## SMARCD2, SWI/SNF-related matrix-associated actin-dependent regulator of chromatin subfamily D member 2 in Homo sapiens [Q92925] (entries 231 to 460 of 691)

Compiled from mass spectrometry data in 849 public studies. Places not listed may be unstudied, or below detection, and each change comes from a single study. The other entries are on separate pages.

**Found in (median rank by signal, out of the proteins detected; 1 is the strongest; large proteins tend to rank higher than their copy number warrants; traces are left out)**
• PSN1 cells | #2800 of 8900 (1 study)
• BT-474 cells | #2300 of 5800 (4 studies, 1100 to 2800)
• Hep3B2.1-7 cells | #2400 of 6600 (1 study)
• CD4+CCR6+ T cells | #2100 of 5000 (1 study)
• bronchial epithelial cells | #2200 of 5500 (1 study)
• lung endothelial cells | #2800 of 8500 (1 study)
• HFFF-TERT fibroblasts (Homo sapiens with Human betaherpesvirus 5) | #2500 of 7000 (2 studies, 1500 to 3600)
• iPSC-derived cardiac cells | #2500 of 6800 (1 study)
• colon cancer cells | #2400 of 6100 (1 study)
• trophoblast stem cells | #2200 of 5200 (2 studies, 2000 to 2400)
• articular chondrocytes | #2600 of 7200 (1 study)
• skin mast cells | #1600 of 2900 (1 study)
• liver sinusoidal endothelial cells | #2500 of 6800 (1 study)
• bronchial epithelial cells (Homo sapiens with Severe acute respiratory syndrome-related coronavirus) | #2200 of 5400 (1 study)
• HFFF2 cells (Homo sapiens with Human betaherpesvirus 5) | #2500 of 6800 (1 study)
• THP-1 macrophages (Homo sapiens with Vaccinia virus) | #2600 of 7200 (1 study)
• T47D cells | #2300 of 5700 (4 studies, 1500 to 3100)
• H4 cells | #2200 of 5100 (1 study)
• KM12C cells | #2500 of 6800 (1 study)
• fibroblasts (Homo sapiens with Murine respirovirus) | #2600 of 7300 (1 study)
• LM2 cells | #2600 of 7400 (1 study)
• urothelial cells (Homo sapiens with BK polyomavirus) | #2700 of 7500 (1 study)
• EGI-1 cells | #2300 of 5800 (1 study)
• MNT-1 cells | #2400 of 5800 (2 studies, 1900 to 2800)
• stem cell-derived islets | #2100 of 4700 (1 study)
• MCF7 and T47D cells | #2700 of 7400 (1 study)
• LNCaP cells | #2400 of 6000 (7 studies, 1100 to 2700)
• craniopharyngioma | #1900 of 3600 (1 study)
• SK-MEL-2 cells | #2800 of 8000 (1 study)
• Mast97 cells | #2900 of 8700 (1 study)
• Panc 10.05 cells | #2300 of 5500 (1 study)
• urothelial cells | #2700 of 7500 (1 study)
• LPS141 cells | #2900 of 8200 (1 study)
• A375 cells | #2500 of 6000 (12 studies, middle half 2100 to 2800)
• H1299 cells | #2700 of 7300 (3 studies, 2100 to 4300)
• HT-1080 cells | #2600 of 6600 (4 studies, 1800 to 3200)
• AMO-1 cells | #2300 of 5300 (1 study)
• lentoid bodies | #3000 of 8700 (1 study)
• kidney endothelial cells | #2900 of 8500 (1 study)
• Huh7 cells | #2700 of 7500 (8 studies, middle half 2100 to 3300)
• pancreatic duct-like organoids | #2300 of 5200 (2 studies, 2000 to 2600)
• NB1 cells | #2900 of 8300 (2 studies, 2400 to 3400)
• proximal tubular epithelial cells | #2500 of 6400 (1 study)
• trophectoderm-like cells | #3000 of 8600 (1 study)
• KCNR cells | #3000 of 8700 (1 study)
• iPSC-derived microglia | #2600 of 6700 (2 studies, 2400 to 2800)
• lung | #3000 of 8800 (3 studies, 2500 to 3600)
• head and neck squamous cell carcinoma tumor | #3100 of 9200 (1 study)
• WM239A cells | #2700 of 7200 (1 study)
• AsPC-1 cells | #2600 of 6700 (1 study)
• SNU-C5 cells (Homo sapiens with Escherichia coli) | #3100 of 9100 (1 study)
• MDA-MB-231 cells | #2400 of 5700 (23 studies, middle half 2000 to 3000)
• HepG2 cells | #2500 of 6200 (19 studies, middle half 2000 to 3000)
• OV81.2 cells | #2800 of 7200 (1 study)
• aortic endothelial cells | #3000 of 8600 (1 study)
• bronchial epithelial cells (Homo sapiens with Severe acute respiratory syndrome coronavirus 2) | #2400 of 5400 (1 study)
• OE33 cells | #2200 of 4600 (2 studies, 2100 to 2300)
• liver metastasis | #2700 of 7000 (1 study)
• MAST109 cells | #3100 of 8700 (1 study)
• Capan-2 cells | #2300 of 4900 (1 study)
• chronic lymphocytic leukemia cells | #2000 of 3800 (3 studies, 980 to 2500)
• enteroids | #2600 of 6300 (1 study)
• pancreatic cancer cells | #2600 of 6300 (3 studies, 2000 to 4300)
• LS174T cells | #2600 of 6000 (1 study)
• 2102Ep cells | #1900 of 3200 (1 study)
• mature monocyte-derived dendritic cells | #2000 of 3800 (1 study)
• SW1990 cells | #2800 of 7000 (1 study)
• CuFi-5 cells | #2000 of 3700 (1 study)
• A549 cells | #2700 of 6500 (21 studies, middle half 2100 to 3100)
• esophagus | #2600 of 5900 (2 studies, 2500 to 2600)
• osteosarcoma cells | #2800 of 7100 (1 study)
• renal proximal tubular epithelial cells | #2900 of 7500 (1 study)
• HUVEC | #2900 of 7500 (4 studies, 2300 to 3400)
• hepatocytes | #2400 of 5200 (2 studies, 1800 to 3000)
• subcutaneous adipose tissue | #2100 of 3900 (1 study)
• tumor pericytes | #2500 of 5600 (1 study)
• BLM cells | #3000 of 7700 (1 study)
• A549 cells (Homo sapiens with Simian adenovirus Y25 with Severe acute respiratory syndrome coronavirus 2) | #2700 of 6400 (1 study)
• DLD-1 cells | #2500 of 5600 (6 studies, 1500 to 3000)
• foreskin fibroblasts | #2900 of 7200 (1 study)
• naive pluripotent stem cells | #2200 of 4300 (1 study)
• VL-17A cells | #2700 of 6100 (1 study)
• renal proximal tubular epithelial cells (Homo sapiens with BK polyomavirus) | #3000 of 7500 (1 study)
• SNU-C5 cells | #3100 of 8000 (1 study)
• monocyte-derived mature dendritic cells | #2100 of 3900 (1 study)
• colorectal tumor | #3100 of 8000 (2 studies)
• glioblastoma cells | #2900 of 7200 (1 study)
• RKO cells | #2700 of 5900 (7 studies, 1900 to 3100)
• HFFF-TERT fibroblasts (Homo sapiens with Vaccinia virus) | #2900 of 6900 (2 studies, 2300 to 3500)
• pericytes | #2800 of 6500 (1 study)
• MCF10A cells | #2900 of 7200 (5 studies, 2300 to 3800)
• lymphoma cell lines | #3300 of 9100 (1 study)
• NCI-H1975 cells | #3100 of 7900 (1 study)
• HFFF-TERT fibroblasts | #2900 of 6900 (2 studies, 2400 to 3300)
• synovial membrane | #2900 of 7000 (1 study)
• lung adenocarcinoma cells | #2900 of 7100 (2 studies, 1700 to 4100)
• RCC4 cells | #2800 of 6300 (1 study)
• A549-ACE2 cells (Homo sapiens with Severe acute respiratory syndrome-related coronavirus) | #2600 of 5700 (1 study)
• BeWo b30 cells | #2200 of 4000 (1 study)
• mature monocyte-derived dendritic cells (Homo sapiens with human herpesvirus 2) | #2200 of 3800 (1 study)
• embryoid bodies | #3000 of 7200 (1 study)
• hematopoietic stem cells | #2100 of 3500 (1 study)
• urothelial tumoroids | #2200 of 3800 (1 study)
• urothelial tumor cells | #2100 of 3700 (1 study)
• A549-ACE2 cells (Homo sapiens with Severe acute respiratory syndrome coronavirus 2) | #2700 of 5700 (3 studies, 2600 to 3600)
• mature monocyte-derived dendritic cells (Homo sapiens with human herpesvirus 1) | #2200 of 3800 (1 study)
• HAP1 cells | #3000 of 7100 (11 studies, middle half 2300 to 3200)
• iPS cells | #2300 of 4300 (3 studies, 2200 to 2900)
• monocyte-derived mature dendritic cells (Homo sapiens with Human alphaherpesvirus 1) | #2200 of 3900 (1 study)
• endothelial colony forming cells | #3200 of 8300 (1 study)
• cancer cell lines | #3000 of 6900 (2 studies, 2800 to 3200)
• HEK293 Flp-In cells | #3300 of 8400 (1 study)
• A375R cells | #2700 of 5600 (1 study)
• HEK293T cells | #2700 of 5600 (34 studies, middle half 2000 to 3000)
• PANC-1 cells | #3000 of 7200 (4 studies, 2300 to 3600)
• SNU-387 cells | #2800 of 6300 (2 studies, 2000 to 3700)
• liver endothelial cells | #3300 of 8400 (1 study)
• NCI-H2030 cells | #2900 of 6500 (2 studies, 2800 to 3000)
• HCT-15 cells | #2800 of 5900 (2 studies, 2600 to 2900)
• HepAD38 cells | #2400 of 4400 (1 study)
• colorectal cancer organoids | #2900 of 6300 (2 studies)
• GAMG cells | #3000 of 7000 (2 studies, 2200 to 3800)
• SeAx cells | #2100 of 3500 (1 study)
• tonsil | #2600 of 5000 (1 study)
• low-density neutrophils | #2100 of 3200 (1 study)
• astrocytes (Homo sapiens with Human immunodeficiency virus 1 with Severe acute respiratory syndrome coronavirus 2) | #2700 of 5600 (1 study)
• BxPC-3 cells | #2100 of 3400 (2 studies, 2100 to 2200)
• HPAF-II cells | #2600 of 4900 (1 study)
• ARPE-19 cells | #3000 of 6600 (2 studies, 2600 to 3400)
• U251 cells | #3000 of 6600 (2 studies, 2700 to 3300)
• keratinocytes | #2600 of 4900 (1 study)
• hepatic stellate cells | #3000 of 6400 (1 study)
• monocyte-derived macrophages | #2800 of 5700 (6 studies, 1500 to 3700)
• Caco-2 cells | #2600 of 4900 (4 studies, 1300 to 3300)
• kidney tubular epithelial cells | #3500 of 9200 (1 study)
• A549 cells (Homo sapiens with Severe acute respiratory syndrome coronavirus 2) | #2700 of 5500 (2 studies, 2400 to 3100)
• Caco-2 cells (Homo sapiens with Severe acute respiratory syndrome coronavirus 2) | #2700 of 5200 (3 studies, 2200 to 3100)
• UM-UC-3 cells | #2400 of 4100 (2 studies, 2200 to 2600)
• 1BR3-hTERT cells | #3200 of 7400 (1 study)
• cardiac endothelial cells | #3400 of 8400 (1 study)
• Huh1 cells | #2800 of 5900 (2 studies, 2600 to 3100)
• pancreatic neuroendocrine neoplasm | #3100 of 7000 (1 study)
• N/TERT keratinocytes | #2600 of 4700 (1 study)
• bone marrow mesenchymal stem cells | #3100 of 7100 (1 study)
• A549-ACE2 cells | #2800 of 5700 (3 studies, 2700 to 3500)
• brainstem organoids | #2100 of 3000 (1 study)
• skin-derived mast cells | #2400 of 4100 (1 study)
• monocyte-derived mature dendritic cells (Homo sapiens with Human alphaherpesvirus 2) | #2300 of 3900 (1 study)
• low-grade serous ovarian carcinoma cell lines | #2800 of 5500 (1 study)
• blood outgrowth endothelial cells | #3400 of 8300 (1 study)
• ABC-1 cells | #2200 of 3300 (1 study)
• mesenchymal stem cells | #3200 of 7200 (2 studies, 2900 to 3500)
• placental villi | #2200 of 3200 (1 study)
• HEK293A cells | #2500 of 4400 (1 study)
• SK-MEL-239 cells | #2600 of 4700 (1 study)
• cholangiocytes | #3300 of 7500 (1 study)
• AC16 cells | #3100 of 6500 (2 studies, 2800 to 3300)
• HPNE cells | #2700 of 4900 (1 study)
• JHOC-5 cells | #3200 of 6900 (2 studies, 2800 to 3500)
• HFF-1 cells (Homo sapiens with Monkeypox virus) | #2100 of 3000 (1 study)
• astrocytes | #2900 of 5600 (1 study)
• T2 cells | #2700 of 4700 (1 study)
• KM12L4a cells | #2900 of 5600 (1 study)
• SUM159PT cells | #2900 of 5600 (5 studies, 2500 to 3400)
• stratum corneum | #2300 of 3500 (1 study)
• neural progenitor cells | #3400 of 7500 (2 studies, 3300 to 3500)
• induced hepatocytes | #3000 of 5900 (1 study)
• SK-N-SH cells (Homo sapiens with Japanese encephalitis virus) | #2200 of 3200 (1 study)
• iPSC-derived cardiomyocyte differentiation culture | #2600 of 4400 (1 study)
• pericytes (Homo sapiens with Severe acute respiratory syndrome coronavirus 2) | #3200 of 6500 (1 study)
• hTERT RPE-1 cells | #3500 of 7800 (2 studies, 3200 to 3700)
• glioma stem cells | #3600 of 8500 (2 studies, 2900 to 4300)
• HFF-1 cells (Homo sapiens with Human betaherpesvirus 5) | #2800 of 5100 (1 study)
• astrocytes (Homo sapiens with Severe acute respiratory syndrome coronavirus 2) | #3000 of 5600 (1 study)
• MFM223 and MDA-MB-231 cells | #3300 of 6900 (1 study)
• iPSC-derived podocytes | #2300 of 3400 (1 study)
• SK-N-BE(2)-C cells | #2700 of 4700 (1 study)
• SK-BR-3 cells | #3000 of 5700 (2 studies, 2500 to 3500)
• pericytes (Homo sapiens with Human immunodeficiency virus 1 with Severe acute respiratory syndrome coronavirus 2) | #3200 of 6500 (1 study)
• SK-N-SH cells | #2300 of 3300 (1 study)
• iPSC-derived neurons | #3400 of 7400 (4 studies, 1500 to 5400)
• HFF-1 cells | #3400 of 7200 (2 studies, 2400 to 4400)
• iPSC-derived macrophages | #3400 of 7200 (2 studies, 3000 to 3800)
• granulosa cells | #2700 of 4600 (1 study)
• soleus muscle | #3100 of 5800 (1 study)
• retinal pigment epithelium | #3400 of 7100 (1 study)
• H9 embryonic stem cells | #2700 of 4600 (1 study)
• MEL202 R625G-DEG cells | #3600 of 7900 (1 study)
• SW480 and SW620 cells | #2500 of 3700 (1 study)
• T24 cells | #3100 of 5700 (3 studies, 2000 to 3500)
• cancer-associated fibroblasts | #3300 of 6700 (2 studies, 3300 to 3400)
• brain microvascular endothelial cells | #3200 of 6300 (2 studies, 3000 to 3500)
• NT2-D1 cells | #2900 of 5000 (1 study)
• ovarian clear cell carcinoma cells | #3200 of 6100 (1 study)
• bone marrow stromal stem cells | #2500 of 3700 (1 study)
• dermal fibroblasts | #3100 of 5900 (5 studies, 1300 to 3800)
• kidney organoids | #2400 of 3500 (1 study)
• A431/CCKBR cells | #2400 of 3500 (1 study)
• liver | #2900 of 4900 (4 studies, 2700 to 3400)
• pancreatic tumor | #3800 of 8200 (2 studies, 3200 to 4300)
• A1847 cells | #2700 of 4400 (1 study)
• induced neurons | #3600 of 7600 (3 studies, 1200 to 5100)
• blastocyst | #3200 of 5800 (1 study)
• HBEC3-KT cells | #2800 of 4600 (1 study)
• HEK293T cells (Homo sapiens with Severe acute respiratory syndrome coronavirus 2) | #3000 of 5200 (1 study)
• A549-hACE2 cells | #3400 of 6700 (1 study)
• pleura | #3100 of 5500 (1 study)
• Ishikawa cells | #3500 of 6800 (1 study)
• mesangial cells | #3500 of 6800 (1 study)
• pheochromocytoma cells | #2500 of 3600 (1 study)
• HUVEC-CS cells | #3200 of 5900 (1 study)
• A549-hACE2 cells (Homo sapiens with Severe acute respiratory syndrome coronavirus 2) | #3400 of 6700 (1 study)
• NCI-H292 cells | #3200 of 6000 (1 study)
• jejunal enteroids | #3400 of 6700 (1 study)
• colon | #2800 of 4400 (3 studies, 2400 to 3300)
• osteoblasts | #3500 of 7100 (1 study)
• neural stem cells | #3900 of 8400 (2 studies, 3200 to 4600)
• microglia | #3600 of 7200 (1 study)
• MDA-MB-231-LM2 cells | #3200 of 5600 (1 study)
• HMC3 cells | #3800 of 8100 (2 studies, 2400 to 5200)
• skin | #3000 of 5000 (4 studies, 210 to 3400)
• luminal progenitor cells | #3300 of 5800 (1 study)
• HFFF2 cells | #3500 of 6700 (1 study)
• iPSC-derived midbrain progenitor cells | #3500 of 6700 (1 study)
• exocrine pancreas parenchyma | #3300 of 5900 (1 study)
• SK-MEL-147 cells | #3800 of 8000 (1 study)
• dermal lymphatic endothelial cells | #2900 of 4600 (1 study)
• MUTZ-3 cells | #2800 of 4200 (1 study)
• choroid plexus organoids | #3400 of 6300 (1 study)
• nasal epithelium ALI culture (Homo sapiens with Severe acute respiratory syndrome coronavirus 2) | #2900 of 4300 (1 study)